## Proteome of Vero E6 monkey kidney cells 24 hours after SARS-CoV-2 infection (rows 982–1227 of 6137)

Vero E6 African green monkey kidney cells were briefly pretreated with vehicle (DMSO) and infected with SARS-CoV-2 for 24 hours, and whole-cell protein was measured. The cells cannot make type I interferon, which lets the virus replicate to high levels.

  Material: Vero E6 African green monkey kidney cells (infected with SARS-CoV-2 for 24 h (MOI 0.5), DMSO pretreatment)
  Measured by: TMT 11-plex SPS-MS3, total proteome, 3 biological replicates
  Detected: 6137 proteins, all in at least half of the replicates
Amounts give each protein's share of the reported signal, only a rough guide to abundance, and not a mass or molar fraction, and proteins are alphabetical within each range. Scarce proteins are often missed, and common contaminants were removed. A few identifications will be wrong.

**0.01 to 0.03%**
ORF8 protein (8) from Severe acute respiratory syndrome coronavirus 2; Transcription initiation factor IIF subunit alpha (A0A0D9RB91); SET nuclear proto-oncogene (A0A0D9RKX5); J domain-containing protein (A0A0D9RSK6); Creatine kinase B-type (A0A0D9RZ81); non-specific serine/threonine protein kinase (A0A0D9S0E7); ATPase inhibitor, mitochondrial (A0A0D9S814); J domain-containing protein (A0A0D9S815); Ribosomal protein L37a (A0A0D9S958); Thymosin beta (A0A0D9S9N9); Ribosomal_L18_c domain-containing protein (A0A0D9SAE6); Elongation factor 1-beta (A0A0D9SBF5); S10_plectin domain-containing protein (A0A0D9SBL4); Large ribosomal subunit protein eL31 (A0A0D9SCR9); CSP domain-containing protein (A0A0D9SD64); 40S ribosomal protein S25 (A0A0D9SDJ1).
Large ribosomal subunit protein uL14m (A0A0D9SDU5); ATP-binding cassette sub-family F member 2 (ABCF2); Acyl-CoA dehydrogenase family member 9 (ACAD9); Acyl-CoA synthetase family member 2 (ACSF2); AT-hook containing transcription factor 1 (AHCTF1); Ankyrin repeat and FYVE domain containing 1 (ANKFY1); NAD(P)H-hydrate epimerase (APOA1BP); Adaptor protein, phosphotyrosine interacting with PH domain and leucine zipper 1 (APPL1); ADP ribosylation factor 3 (ARF3); RBR-type E3 ubiquitin transferase (ARIH1); Armadillo repeat containing 8 (ARMC8); ATP synthase-coupling factor 6, mitochondrial (ATP5PF); V-type proton ATPase subunit F (ATP6V1F); Antizyme inhibitor 2 (AZIN2); BCL2 associated athanogene 2 (BAG2); B cell receptor associated protein 31 (BCAP31).
BCAS2 pre-mRNA processing factor (BCAS2); RING-type domain-containing protein (BMI1); 3'(2'), 5'-bisphosphate nucleotidase 1 (BPNT1); Bromodomain containing 9 (BRD9); Chromosome 5 open reading frame 51 (C5orf51); Calcium binding and coiled-coil domain 2 (CALCOCO2); Calmodulin 1 (CALM1); Calpain 7 (CAPN7); F-actin-capping protein subunit alpha (CAPZA1); ATP-dependent (S)-NAD(P)H-hydrate dehydratase (CARKD); Cysteinyl-tRNA synthetase (CARS); Coiled-coil domain containing 124 (CCDC124); CD44 molecule (Indian blood group) (CD44); Cell division cycle 42 (CDC42); Coiled-coil-helix-coiled-coil-helix domain containing 4 (CHCHD4); Charged multivesicular body protein 1A (CHMP1A).
CDGSH iron sulfur domain 1 (CISD1); ATP-dependent Clp protease proteolytic subunit (CLPP); Coproporphyrinogen oxidase (CPOX); Cleavage and polyadenylation specificity factor subunit 2 (CPSF2); Carnitine palmitoyltransferase 2 (CPT2); Tyrosine-protein kinase (CSK); Casein kinase 2 alpha 2 (CSNK2A2); Cleavage stimulation factor subunit 2 (CSTF2); Cullin 1 (CUL1); CWC27 spliceosome associated cyclophilin (CWC27); Chromosome X open reading frame 38 (CXorf38); Dystroglycan 1 (DAG1); DDB1 and CUL4 associated factor 1 (DCAF1); Dimethylarginine dimethylaminohydrolase 1 (DDAH1); DEAD-box helicase 6 (DDX6); ATP-dependent RNA helicase DHX29 (DHX29).
Egl-9 family hypoxia inducible factor 1 (EGLN1); Eukaryotic translation initiation factor 3 subunit B (EIF3B); Eukaryotic translation initiation factor 3 subunit D (EIF3D); Eukaryotic translation initiation factor 3 subunit K (EIF3K); ElaC ribonuclease Z 2 (ELAC2); ERCC excision repair 6 like, spindle assembly checkpoint helicase (ERCC6L); Enhancer of rudimentary homolog (ERH); Extended synaptotagmin 1 (ESYT1); Electron transfer flavoprotein subunit alpha (ETFA); Exosome component 7 (EXOSC7); Fumarylacetoacetate hydrolase domain containing 2A (FAHD2A); NADPH:adrenodoxin oxidoreductase, mitochondrial (FDXR); Peptidylprolyl isomerase (FKBP1A); Peptidylprolyl isomerase (FKBP2); Flotillin (FLOT1); Fascin (FSCN1).
Lactoylglutathione lyase (GLO1); G protein subunit alpha 11 (GNA11); Guanine nucleotide-binding protein subunit gamma (GNG5B); G protein nucleolar 3 (GNL3); Golgin A2 (GOLGA2); Golgin A3 (GOLGA3); Golgi reassembly stacking protein 2 (GORASP2); Glypican 4 (GPC4); GrpE protein homolog (GRPEL1); Glutathione-disulfide reductase (GSR); GULP PTB domain containing engulfment adaptor 1 (GULP1); H1 histone family member 0 (H1F0); H1 histone family member X (H1FX); Hydroxyacyl-CoA dehydrogenase trifunctional multienzyme complex subunit beta (HADHB); Histone H3 (HIST1H3A); Heterogeneous nuclear ribonucleoprotein H1 (HNRNPH1).
Heterogeneous nuclear ribonucleoprotein R (HNRNPR); Heat shock protein family A (Hsp70) member 4 like (HSPA4L); Insulin degrading enzyme (IDE); Isopentenyl-diphosphate delta isomerase 1 (IDI1); IKBKB interacting protein (IKBIP); Inositol monophosphatase domain containing 1 (IMPAD1); Inverted formin, FH2 and WH2 domain containing (INF2); Integrator complex subunit 14 (INTS14); Importin 9 (IPO9); Iron-sulfur cluster assembly enzyme (ISCU); Pre-mRNA-splicing factor ISY1 homolog (ISY1); KIF1 binding protein (KIF1BP); Laminin subunit beta 1 (LAMB1); Lysosomal associated membrane protein 1 (LAMP1); La ribonucleoprotein domain family member 4B (LARP4B); LSM12 homolog (LSM12).
Listerin E3 ubiquitin protein ligase 1 (LTN1); Ly1 antibody reactive (LYAR); Membrane protein (M) from Severe acute respiratory syndrome coronavirus 2; Matrix AAA peptidase interacting protein 1 (MAIP1); MAPK activated protein kinase 2 (MAPKAPK2); DNA helicase (MCM2); DNA replication licensing factor MCM7 (MCM7); Methylphosphate capping enzyme (MEPCE); Mitochondrial genome maintenance exonuclease 1 (MGME1); MICAL like 1 (MICALL1); MMS19 homolog, cytosolic iron-sulfur assembly component (MMS19); Mitochondrial ribosomal protein S18A (MRPS18A); Mitochondrial ribosomal protein S6 (MRPS6); DNA mismatch repair protein (MSH6); Mitochondrial amidoxime reducing component 2 (MTARC2); Myotrophin (MTPN).
Mtr4 exosome RNA helicase (MTREX); Myosin light chain kinase (MYLK); NSF attachment protein gamma (NAPG); Acyl carrier protein (NDUFAB1); NADH dehydrogenase [ubiquinone] iron-sulfur protein 6, mitochondrial (NDUFS6); NADH:ubiquinone oxidoreductase core subunit V2 (NDUFV2); E3 ubiquitin-protein ligase (NEDD4); Nuclear export mediator factor (NEMF); N-myc and STAT interactor (NMI); NPC intracellular cholesterol transporter 1 (NPC1); Nucleoside-triphosphatase, cancer-related (NTPCR); NudC domain containing 1 (NUDCD1); Cleavage and polyadenylation specificity factor subunit 5 (NUDT21); Nucleoporin 54 (NUP54); Nucleoporin 62 (NUP62); Nuclear pore complex protein Nup85 (NUP85).
OCIA domain containing 2 (OCIAD2); OPA1 mitochondrial dynamin like GTPase (OPA1); Poly(A) binding protein nuclear 1 (PABPN1); Phosphate cytidylyltransferase 2, ethanolamine (PCYT2); Protein disulfide isomerase family A member 5 (PDIA5); Paternally expressed 10 (PEG10); PGAM family member 5, mitochondrial serine/threonine protein phosphatase (PGAM5); 6-phosphogluconolactonase (PGLS); D-3-phosphoglycerate dehydrogenase (PHGDH); Phosphatidylinositol binding clathrin assembly protein (PICALM); Phosphatidylinositol-5-phosphate 4-kinase type 2 alpha (PIP4K2A); Phosphatidylinositol transfer protein beta (PITPNB); 1-phosphatidylinositol 4,5-bisphosphate phosphodiesterase (PLCB3); Protein O-glucosyltransferase 3 (POGLUT3); DNA polymerase delta interacting protein 2 (POLDIP2); NADPH--cytochrome P450 reductase (POR).
inorganic diphosphatase (PPA2); Peptidyl-prolyl cis-trans isomerase (PPIL1); Prolyl endopeptidase like (PREPL); Pre-mRNA processing factor 31 (PRPF31); Pre-mRNA processing factor 4 (PRPF4); Pre-mRNA processing factor 40 homolog A (PRPF40A); Protein tyrosine phosphatase non-receptor type 23 (PTPN23); RAB8A, member RAS oncogene family (RAB8A); GTP-binding nuclear protein Ran (RAN); Ras association (RalGDS/AF-6) and pleckstrin homology domains 1 (RAPH1); RB binding protein 7, chromatin remodeling factor (RBBP7); RNA binding motif protein 26 (RBM26); RNA binding motif protein 4B (RBM4B); RNA binding motif single stranded interacting protein 1 (RBMS1); RALBP1 associated Eps domain containing 1 (REPS1); RNA polymerase II associated protein 3 (RPAP3).
Ribosomal protein L30 (RPL30); Dolichyl-diphosphooligosaccharide--protein glycosyltransferase subunit 2 (RPN2); 40S ribosomal protein S24 (RPS24); Ras related GTP binding C (RRAGC); Ribonucleoside-diphosphate reductase (RRM1); Ribosomal RNA processing 9, U3 small nucleolar RNA binding protein (RRP9); RNA transcription, translation and transport factor (RTRAF); RuvB-like helicase (RUVBL2); SAC1 like phosphatidylinositide phosphatase (SACM1L); Scaffold attachment factor B2 (SAFB2); Sin3A associated protein 18 (SAP18); SAP domain containing ribonucleoprotein (SARNP); SR-related CTD associated factor 1 (SCAF1); Scribble planar cell polarity protein (SCRIB); Selenophosphate synthetase 1 (SEPHS1); Splicing factor 3B subunit 5 (SF3B5).
SH3 domain containing GRB2 like 1, endophilin A2 (SH3GL1); Solute carrier family 25 member 13 (SLC25A13); Solute carrier family 4 member 1 adaptor protein (SLC4A1AP); SWI/SNF related, matrix associated, actin dependent regulator of chromatin subfamily c member 2 (SMARCC2); SWI/SNF related, matrix associated, actin dependent regulator of chromatin, subfamily d, member 2 (SMARCD2); Structural maintenance of chromosomes protein (SMC2); Structural maintenance of chromosomes protein (SMC4); Structural maintenance of chromosomes flexible hinge domain containing 1 (SMCHD1); Spermine synthase (SMS); Small nuclear ribonucleoprotein U1 subunit 70 (SNRNP70); O-acyltransferase (SOAT1); Sorbitol dehydrogenase (SORD); Spartin (SPART); Serine palmitoyltransferase long chain base subunit 1 (SPTLC1); Signal recognition particle subunit SRP72 (SRP72); SRP receptor subunit beta (SRPRB).
Serine and arginine rich splicing factor 11 (SRSF11); Signal sequence receptor subunit 1 (SSR1); FACT complex subunit SSRP1 (SSRP1); Staufen double-stranded RNA binding protein 2 (STAU2); Succinate--CoA ligase (SUCLG2); SURP and G-patch domain containing 2 (SUGP2); Sad1 and UNC84 domain containing 2 (SUN2); SPT16 homolog, facilitates chromatin remodeling subunit (SUPT16H); Transcription elongation factor SPT5 (SUPT5H); CAP-Gly domain-containing protein (TBCE); Talin 2 (TLN2); Thioredoxin related transmembrane protein 1 (TMX1); DNA topoisomerase 2 (TOP2A); Thioredoxin domain containing 12 (TXNDC12); Thioredoxin domain containing 5 (TXNDC5); Thioredoxin domain containing 9 (TXNDC9).
Ubiquitin associated protein 2 like (UBAP2L); Ubiquitin conjugating enzyme E2 I (UBE2I); Ubiquitin conjugating enzyme E2 M (UBE2M); Ubiquitin fold modifier 1 (UFM1); UPF3B regulator of nonsense mediated mRNA decay (UPF3B); UTP14A small subunit processome component (UTP14A); UTP20 small subunit processome component (UTP20); UTP23 small subunit processome component (UTP23); Vesicle associated membrane protein 7 (VAMP7); Voltage dependent anion channel 3 (VDAC3); VPS26, retromer complex component A (VPS26A); Vacuolar protein sorting-associated protein 29 (VPS29); Vacuolar protein sorting 4 homolog B (VPS4B); Vesicle trafficking 1 (VTA1); WASH complex subunit 5 (WASHC5); WD repeat domain 48 (WDR48).
WD repeat domain 91 (WDR91); WD repeat domain 92 (WDR92); WNK lysine deficient protein kinase 1 (WNK1); Exportin 5 (XPO5); Exportin-T (XPOT); Zinc finger CCCH-type containing, antiviral 1 like (ZC3HAV1L).